Homo sapiens MTOR-associated protein MEAK7 (MEAK7) (entries 1 to 209 of 627)

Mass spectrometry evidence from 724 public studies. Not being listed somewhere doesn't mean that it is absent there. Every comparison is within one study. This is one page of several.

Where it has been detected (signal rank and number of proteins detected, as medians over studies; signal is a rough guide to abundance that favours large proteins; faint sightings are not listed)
BxPC-3 cells	no. 580 of 3300 (3 studies, 580 to 1400)
JHOC-5 cells	no. 900 of 6900 (2 studies, 370 to 1400)
placental villi	no. 620 of 3200 (1 study)
cancer cell lines	no. 920 of 6600 (1 study)
SCaBER cells	no. 850 of 5400 (1 study)
urothelial cells	no. 1000 of 7500 (1 study)
urothelial cells (Homo sapiens with BK polyomavirus)	no. 1000 of 7500 (1 study)
meibomian gland carcinoma cells	no. 750 of 3800 (1 study)
limbal epithelial stem cells	no. 790 of 4100 (1 study)
ES-2 cells	no. 880 of 4800 (1 study)
organotypic epidermis	no. 1000 of 6700 (1 study)
bronchial epithelial cells (Homo sapiens with Severe acute respiratory syndrome coronavirus 2)	no. 940 of 5400 (1 study)
placenta barrier model	no. 1100 of 7000 (1 study)
bronchial epithelial cells (Homo sapiens with Severe acute respiratory syndrome-related coronavirus)	no. 990 of 5400 (1 study)
NCI-H2030 cells	no. 1000 of 5600 (2 studies, 830 to 1200)
hTERT RPE-1 cells	no. 1200 of 7100 (3 studies, 940 to 2300)
HCC1937 cells	no. 900 of 4100 (1 study)
LS1034 cells	no. 1300 of 7900 (1 study)
N/TERT keratinocytes	no. 1000 of 4700 (1 study)
SQ20B cells	no. 890 of 3200 (1 study)
OECM-1 cells	no. 1300 of 6700 (1 study)
bronchial epithelial cells	no. 1100 of 4600 (2 studies, 830 to 1300)
EBC-1 cells	no. 1400 of 7100 (1 study)
keratinocytes	no. 1000 of 4100 (6 studies, 780 to 1200)
placental villi (Homo sapiens with Zika virus)	no. 930 of 3200 (1 study)
cultured breast cell line	no. 1400 of 6900 (1 study)
pluripotent stem cell-derived neurons	no. 1100 of 4100 (1 study)
RCC4 cells	no. 1300 of 6300 (1 study)
iPSC-derived macrophages	no. 1600 of 9100 (1 study)
NCI-H292 cells	no. 1300 of 6000 (1 study)
pancreatic stellate cells	no. 1100 of 4200 (1 study)
H1688 cells	no. 810 of 2200 (1 study)
EGI-1 cells	no. 1300 of 5800 (1 study)
skin organoid epidermis	no. 1500 of 7100 (1 study)
blastocyst	no. 1400 of 5800 (1 study)
BT-20 cells	no. 1400 of 6000 (2 studies, 1300 to 1500)
trophoblast stem cells	no. 1300 of 5200 (2 studies, 980 to 1600)
cholangiocytes	no. 1600 of 7500 (1 study)
JSQ-3 cells	no. 1100 of 3300 (1 study)
Capan-2 cells	no. 970 of 2400 (3 studies, 890 to 1100)
bone marrow mesenchymal stem cells	no. 1500 of 5500 (2 studies, 670 to 2300)
intestinal epithelial cell monolayers	no. 1500 of 5500 (1 study)
QH cells	no. 1200 of 3500 (1 study)
SW1990 cells	no. 1700 of 7000 (1 study)
BLM cells	no. 1800 of 7700 (1 study)
HMC3 cells	no. 1800 of 8100 (2 studies, 1700 to 1900)
ARPE-19 cells	no. 1600 of 6600 (2 studies, 1400 to 1900)
lung microvascular endothelial cells	no. 1400 of 4600 (1 study)
U-87 MG cells	no. 1800 of 7900 (2 studies, 1400 to 2300)
MDA-MB-415 cells	no. 1300 of 4000 (1 study)
iPSC-derived myoblasts	no. 1600 of 5700 (1 study)
HBEC3-KT cells	no. 1400 of 4600 (1 study)
N/TERT-1 keratinocytes	no. 1800 of 6900 (1 study)
foreskin fibroblasts	no. 1500 of 4900 (2 studies, 1400 to 1600)
SiHa cells (Homo sapiens with Human papillomavirus type 16)	no. 1300 of 3900 (1 study)
dermal fibroblasts	no. 1600 of 5300 (10 studies, middle half 1200 to 2100)
HPNE cells	no. 1500 of 4900 (1 study)
BJ-5ta cells	no. 1800 of 6400 (1 study)
KYSE-270 cells	no. 2100 of 8300 (1 study)
iPSC-derived midbrain progenitor cells	no. 1900 of 6700 (1 study)
lentoid bodies	no. 2200 of 8700 (1 study)
1321N1 cells	no. 2400 of 11000 (1 study)
induced hepatocytes	no. 1800 of 5900 (1 study)
Panc 10.05 cells	no. 1700 of 5500 (1 study)
H441 cells	no. 2000 of 7600 (3 studies, 1400 to 2100)
OE33 cells	no. 1600 of 4600 (2 studies, 1200 to 2000)
2-cell embryo	no. 1900 of 6100 (1 study)
mesenchymal stem cells	no. 2000 of 6800 (3 studies, 2000 to 3500)
BT40 cells	no. 1600 of 4600 (1 study)
MCF10A cells	no. 1800 of 5600 (9 studies, middle half 1400 to 2600)
OV231 cells	no. 2100 of 7200 (1 study)
HFF-1 cells (Homo sapiens with Human betaherpesvirus 5)	no. 1700 of 5100 (1 study)
RPE1 cells	no. 1500 of 3800 (4 studies, 960 to 1800)
IMR-90 cells	no. 2100 of 7500 (1 study)
luminal progenitor cells	no. 1900 of 5800 (1 study)
1BR3-hTERT cells	no. 2100 of 7400 (1 study)
HFF-1 cells	no. 1700 of 4700 (4 studies, 1500 to 2700)
proximal tubular epithelial cells	no. 2000 of 6400 (1 study)
induced neurons	no. 2000 of 6700 (4 studies, 1600 to 2800)
skin fibroblasts	no. 1600 of 4300 (8 studies, middle half 1400 to 1800)
HFF-1 cells (Homo sapiens with Monkeypox virus)	no. 1400 of 3000 (1 study)
MRC-5 cells (Homo sapiens with Simian adenovirus Y25 with Severe acute respiratory syndrome coronavirus 2)	no. 1900 of 5900 (1 study)
kidney organoids	no. 1600 of 3800 (2 studies, 1300 to 1800)
HPAF-II cells	no. 1300 of 2700 (3 studies, 920 to 1400)
kidney tubular epithelial cells	no. 2400 of 9200 (1 study)
bone marrow stromal stem cells	no. 1500 of 3700 (1 study)
HaCaT cells	no. 1800 of 4900 (6 studies, 1000 to 2300)
retinal pigment epithelium	no. 2100 of 7100 (1 study)
GAMG cells	no. 2100 of 7000 (2 studies, 1700 to 2600)
mesangial cells	no. 2100 of 6800 (1 study)
H1299 cells	no. 2200 of 7300 (3 studies, 1800 to 2300)
OV81.2 cells	no. 2200 of 7200 (1 study)
Caki-1 cells	no. 1200 of 2300 (2 studies, 720 to 1800)
HaCaT cells (Homo sapiens with Human alphaherpesvirus 1)	no. 2000 of 5800 (1 study)
adipose-derived stem cells	no. 1400 of 3100 (1 study)
AC16 cells	no. 2100 of 6500 (2 studies, 1900 to 2300)
SKOV3-IP1 cells	no. 2100 of 6300 (1 study)
A-498 cells	no. 1900 of 5300 (2 studies)
SU.86.86 cells	no. 2300 of 7900 (1 study)
A431/CCKBR cells	no. 1600 of 3500 (1 study)
epithelial cells	no. 1400 of 2900 (1 study)
iPSC-derived neurons	no. 2200 of 6900 (5 studies, 1200 to 3600)
bone marrow mesenchymal stromal cells	no. 1900 of 4800 (2 studies, 1600 to 2100)
A549 cells (Homo sapiens with Influenza A virus)	no. 2500 of 8600 (3 studies, 2300 to 4600)
iPSC-derived endothelial cells	no. 2200 of 6700 (1 study)
trophectoderm stem cells	no. 1500 of 3000 (1 study)
midbrain organoids	no. 1800 of 4400 (2 studies, 1500 to 2100)
cervical squamous cell carcinoma cells	no. 2200 of 6300 (1 study)
SCC61 cells	no. 1600 of 3300 (1 study)
MDA-MB-468 cells	no. 2000 of 5600 (5 studies, 1500 to 3800)
A431 cells	no. 2400 of 7900 (3 studies, 1400 to 2600)
liver endothelial cells	no. 2500 of 8400 (1 study)
hepatic stellate cells	no. 2200 of 6400 (1 study)
urinary bladder	no. 1900 of 4600 (1 study)
myoblasts (Homo sapiens with Zika virus)	no. 1600 of 3300 (1 study)
urothelial tumor cells	no. 1700 of 3700 (1 study)
pancreatic β-like cell spheroids	no. 1300 of 2400 (1 study)
NCI-H838 cells	no. 1500 of 3100 (1 study)
A375R cells	no. 2100 of 5600 (1 study)
intestinal organoid monolayers (Homo sapiens with microbial community)	no. 2200 of 6300 (1 study)
choroid plexus organoids	no. 2200 of 6300 (1 study)
ACHN cells	no. 1600 of 3400 (1 study)
NCI-H1975 cells	no. 2100 of 5500 (2 studies, 1300 to 2800)
bone marrow mesenchymal progenitor cells	no. 1600 of 3500 (1 study)
AGS cells	no. 2000 of 5300 (3 studies, 1500 to 3700)
iPSC-derived cortical neurons	no. 2100 of 5500 (2 studies, 1500 to 2600)
patient-derived tumoroids	no. 2300 of 6600 (1 study)
alveolar type 2 epithelial cells	no. 1400 of 2600 (1 study)
white matter	no. 2300 of 6900 (1 study)
renal proximal tubular epithelial cells	no. 2400 of 7500 (1 study)
esophageal epithelium	no. 1400 of 2500 (1 study)
QBI-293 cells	no. 2400 of 7000 (1 study)
skeletal muscle myotubes	no. 1700 of 3400 (2 studies, 1200 to 2100)
epidermis of skin equivalent	no. 1700 of 3700 (1 study)
NCI-H1568 cells	no. 2400 of 7200 (1 study)
renal proximal tubular epithelial cells (Homo sapiens with BK polyomavirus)	no. 2500 of 7500 (1 study)
diffuse intrinsic pontine glioma cells	no. 1800 of 4100 (1 study)
enteroids	no. 2300 of 6300 (1 study)
MRC-5 cells	no. 2000 of 4700 (2 studies, 1900 to 2100)
HPDE cells	no. 1400 of 2500 (1 study)
dental pulp stem cells	no. 1900 of 4400 (1 study)
HFFF-TERT fibroblasts	no. 2400 of 6900 (2 studies, 1800 to 3000)
SK-OV-3 cells	no. 2000 of 4800 (3 studies, 2000 to 2700)
myoblasts	no. 1700 of 3400 (1 study)
liver sinusoidal endothelial cells	no. 2400 of 6800 (1 study)
KGN cells	no. 1900 of 4100 (3 studies, 1500 to 2500)
SCC-25 cells	no. 1700 of 3300 (1 study)
blood outgrowth endothelial cells	no. 2600 of 8300 (1 study)
HMEC-1 cells	no. 1700 of 3300 (1 study)
umbilical vein endothelial cells	no. 2300 of 5900 (2 studies, 1900 to 2600)
germinal vesicle oocytes	no. 2300 of 6000 (1 study)
epidermal keratinocytes	no. 1400 of 2100 (2 studies, 750 to 2000)
A549 cells (Homo sapiens with Influenza B virus)	no. 2200 of 5300 (1 study)
HFFF-TERT fibroblasts (Homo sapiens with Vaccinia virus)	no. 2500 of 6900 (2 studies, 2000 to 2900)
HT-1080 cells	no. 2100 of 5000 (5 studies, 1700 to 2300)
fibroblasts	no. 2300 of 5700 (6 studies, 1300 to 3700)
HUVEC-CS cells	no. 2300 of 5900 (1 study)
cardiac fibroblasts	no. 1900 of 3900 (1 study)
olfactory neuroepithelial cells	no. 1600 of 2900 (1 study)
iPSC-derived astrocytes	no. 2500 of 6800 (4 studies, 1900 to 2700)
brain organoids (Homo sapiens with Oropouche virus)	no. 2200 of 5200 (1 study)
CA1 region of hippocampus	no. 2200 of 5300 (1 study)
iPSC-derived dopaminergic neurons	no. 2900 of 8800 (1 study)
head and neck squamous cell carcinoma tumor	no. 2900 of 9200 (1 study)
colorectal tumor	no. 2800 of 8000 (2 studies, 1300 to 4200)
prefrontal cortex	no. 2800 of 8500 (1 study)
iPSC-derived neural cells	no. 2800 of 8300 (1 study)
LPS141 cells	no. 2500 of 6600 (1 study)
HEK293T cells (Homo sapiens with Severe acute respiratory syndrome coronavirus 2)	no. 2200 of 5200 (1 study)
cortical organoids	no. 2200 of 4900 (4 studies, 1500 to 3100)
HFFF2 cells	no. 2500 of 6700 (1 study)
iPSC-derived midbrain dopaminergic neurons	no. 2600 of 6800 (2 studies, 2000 to 3100)
Tig120 fibroblasts	no. 1800 of 3500 (1 study)
cerebral cortex	no. 2300 of 5500 (4 studies, 1000 to 3600)
synovial fibroblasts	no. 2400 of 6000 (1 study)
intrahepatic cholangiocarcinoma cell lines	no. 1600 of 2700 (1 study)
OVCAR-3 cells	no. 2900 of 8700 (2 studies, 2400 to 3400)
A1847 cells	no. 2100 of 4400 (1 study)
H1975 cells	no. 1700 of 3000 (1 study)
HK-2 cells (Homo sapiens with Severe acute respiratory syndrome coronavirus 2)	no. 2100 of 4300 (1 study)
prostate tumor orthograft (Homo sapiens with Mus musculus)	no. 1700 of 3000 (1 study)
cerebral organoids	no. 2500 of 6100 (7 studies, 1200 to 4000)
WI-38 cells	no. 1600 of 2500 (1 study)
dermal lymphatic endothelial cells	no. 2200 of 4600 (1 study)
valve interstitial cells	no. 2800 of 7600 (1 study)
C-28/I2 cells	no. 2000 of 3800 (1 study)
endothelial colony forming cells	no. 2900 of 8300 (1 study)
neural stem cells	no. 2900 of 8400 (2 studies, 2900 to 3000)
premotor cortex	no. 1900 of 3700 (1 study)
hippocampal graft (Homo sapiens with Mus musculus)	no. 2800 of 7600 (1 study)
AsPC-1 cells	no. 2300 of 5300 (2 studies, 1700 to 3000)
RPTEC/TERT1 cells	no. 2000 of 4000 (1 study)
LX-2 cells	no. 2800 of 7300 (2 studies, 2500 to 3000)
SK-HEP-1 cells	no. 1900 of 3600 (1 study)
MCF-7 cells	no. 2500 of 6100 (20 studies, middle half 2100 to 3500)
U2OS cells	no. 2600 of 6400 (15 studies, middle half 2100 to 3600)
ovary	no. 2000 of 3600 (2 studies, 1500 to 2400)
SK-N-BE(2) cells	no. 2800 of 7600 (1 study)
SK-MEL-147 cells	no. 2900 of 8000 (1 study)
MDA-MB-231 cells	no. 2300 of 4900 (26 studies, middle half 1900 to 2800)
osteoblasts	no. 2700 of 7100 (1 study)
SW480 cells	no. 2900 of 7900 (5 studies, 2800 to 4300)
NIH:OVCAR-3 cells	no. 2300 of 4900 (1 study)
cancer-associated fibroblasts	no. 2700 of 6700 (2 studies, 490 to 4900)
hESC-derived organoids	no. 2800 of 7200 (1 study)
peripheral blood leukemia cells	no. 2500 of 5600 (1 study)
DU145 cells	no. 2600 of 6200 (2 studies, 2300 to 2900)
PC-3 cells	no. 2700 of 6600 (8 studies, middle half 2300 to 3400)
iPSC-derived neuronal cells	no. 2900 of 7600 (1 study)